## Homo sapiens PLA2G6 – 85/88 kDa calcium-independent phospholipase A2

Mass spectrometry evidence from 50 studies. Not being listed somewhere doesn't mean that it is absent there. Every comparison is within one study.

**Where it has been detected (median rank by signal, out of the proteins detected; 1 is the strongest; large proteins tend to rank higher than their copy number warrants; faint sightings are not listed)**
* DAOY cells; #630 of 7000 (1 study)
* sperm; #1300 of 4500 (6 studies, 810 to 1600)
* D283 Med cells; #2500 of 9600 (1 study)
* iPSC-derived cardiac cells; #2300 of 6800 (1 study)
* prefrontal cortex; #2700 of 8500 (1 study)
* entorhinal cortex; #2200 of 4800 (1 study)
* white matter; #2700 of 6900 (1 study)
* induced neurons; #2700 of 6800 (2 studies, 1600 to 3900)
* testis; #2600 of 5700 (1 study)
* CA1 region of hippocampus; #2500 of 5300 (1 study)
* blood; #2200 of 3400 (1 study)
* perirhinal cortex; #2600 of 4900 (1 study)
* frontal cortex; #2300 of 3700 (1 study)
* hippocampus; #2600 of 4800 (3 studies, 2600 to 2700)
* cerebellum; #2200 of 3300 (1 study)
* occipital cortex; #2500 of 3800 (1 study)
* temporal cortex; #2900 of 4800 (2 studies, 2600 to 3100)
* cerebral cortex; #3100 of 5600 (1 study)
* parietal cortex; #2500 of 3700 (1 study)
* substantia nigra; #3100 of 5000 (2 studies, 2600 to 3500)
* A673 cells; #3500 of 6300 (1 study)
* iPSC-derived cardiomyocytes; #4800 of 8500 (2 studies, 2200 to 7300)
* iPSC-derived neurons; #4800 of 8200 (2 studies, 3800 to 5800)
* iPSC-derived neural cells; #5000 of 8300 (1 study)
* LNCaP cells; #5300 of 8800 (1 study)
* U2OS cells; #5300 of 8700 (1 study)
* medulloblastoma; #5300 of 8200 (1 study)
* medulloblastoma tumor; #5400 of 8300 (1 study)
* NCI-H660 cells; #5700 of 9500 (1 study)
* OCI-Ly1 cells; #5400 of 7900 (1 study)
* COR-L24 cells; #5600 of 8500 (1 study)
* Merkel cell carcinoma xenograft tumor (Homo sapiens with Mus musculus); #6400 of 11000 (1 study)

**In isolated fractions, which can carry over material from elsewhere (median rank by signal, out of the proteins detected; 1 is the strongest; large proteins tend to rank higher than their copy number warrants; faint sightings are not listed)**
* angular gyrus, sarkosyl-insoluble fraction; #1000 of 7500 (1 study)

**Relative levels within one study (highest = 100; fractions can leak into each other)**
* HCC1569 cells 100, SK-BR-3 cells 80, BT-549 cells 58, HCC1937 cells 45, down to HCC1187 cells 33
* MOLT-3 cells 100, P12-ICHIKAWA cells 76, COG-LL-394h cells 63, HPB-ALL cells 62, down to Jurkat cells 28

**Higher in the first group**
* cortical organoids (IDMA medium) vs undifferentiated iPSCs, in 10-week cortical organoids differentiated from human induced pluripotent stem cells vs human induced pluripotent stem cells (UCLiOO017-A-1 line): quantified only in IDMA organoid (n=3)
* day 2 vs day 0 of neuronal differentiation, in H9 human embryonic stem cells differentiating into induced neurons by NGN2 induction: 2.4x (n=2)
* day 4 vs day 0 of neuronal differentiation, in H9 human embryonic stem cells differentiating into induced neurons by NGN2 induction: 3x (n=2)
* day 6 vs day 0 of neuronal differentiation, in H9 human embryonic stem cells differentiating into induced neurons by NGN2 induction: 3.4x (n=2)
* day 8 vs day 0 of neuronal differentiation, in H9 human embryonic stem cells differentiating into induced neurons by NGN2 induction: 3.6x (n=2); this study has 2 more such comparisons
* day 7 of neuronal induction vs undifferentiated iPSCs, in human iPSC-derived cells carrying doxycycline-inducible NGN2, cultured feeder-free: quantified only in Day 7 neurons (n=3)
* day 14 of neuronal induction vs undifferentiated iPSCs, in human iPSC-derived cells carrying doxycycline-inducible NGN2, cultured feeder-free: quantified only in Day 14 neurons (n=3)
* squamous cell carcinoma vs adenocarcinoma, in early-stage non-small cell lung cancer tumours: 1.4x (n=32)
* large cell neuroendocrine carcinoma vs adenocarcinoma, in early-stage non-small cell lung cancer tumours: 1.3x (n=10)
* ALKAL2 with lorlatinib vs ALKAL2 alone, 24 h, in human NB1 neuroblastoma cells: 1.4x (n=2)
* day 3 vs day 0 of neuronal induction, 2D culture, in human ReNcell neural stem cells differentiated into neurons: 3.6x (n=2)
* day 8 vs day 0 of neuronal induction, 2D culture, in human ReNcell neural stem cells differentiated into neurons: 4.3x (n=2)
* day 18 vs day 0 of neuronal induction, 2D culture, in human ReNcell neural stem cells differentiated into neurons: 3.5x (n=2)
* day 3 vs day 0 of neuronal induction, 3D culture, in human ReNcell neural stem cells differentiated into neurons: 2.3x (n=2); this study has 2 more such comparisons
* 2% DMSO vs N2B27 medium without DMSO, in human naive pluripotent stem cells differentiated in 2D culture toward trophectoderm: 1.6x
* reconditioning with whole blood vs decellularized, in tissue-engineered human veins: 1.3x (n=15)

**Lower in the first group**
* osteogenic induction for 14 days vs growth medium (day 0), mock control cells, in human ASC/TERT1 adipose-derived mesenchymal stem cells carrying an empty vector: 3.2x (n=3)
* Q-VD-OPh vs DMSO vehicle, in normal human epidermal keratinocytes cultured from neonatal foreskin: quantified only in DMSO vehicle (n=3)
* day 17 of differentiation vs day 0, in human induced pluripotent stem cells differentiated into keratinocytes in culture: 1.9x (n=5)
* day 7 of neuronal differentiation vs undifferentiated iPSCs, in human KOLF2.1J iPSCs differentiated into neurons in culture: 1.7x (n=5)
* day 10 of neuronal differentiation vs undifferentiated iPSCs, in human KOLF2.1J iPSCs differentiated into neurons in culture: 1.8x (n=5)
* day 14 of neuronal differentiation vs undifferentiated iPSCs, in human KOLF2.1J iPSCs differentiated into neurons in culture: 1.6x (n=5)
* day 21 of neuronal differentiation vs undifferentiated iPSCs, in human KOLF2.1J iPSCs differentiated into neurons in culture: 2x (n=5)
* day 28 of neuronal differentiation vs undifferentiated iPSCs, in human KOLF2.1J iPSCs differentiated into neurons in culture: 2.3x (n=5)
* 10 µM TBBPA vs DMSO (8 days), in in vitro differentiated human SGBS adipocytes: 1.9x (n=4)
* 10 µM TCBPA vs DMSO (8 days), in in vitro differentiated human SGBS adipocytes: 1.9x (n=4)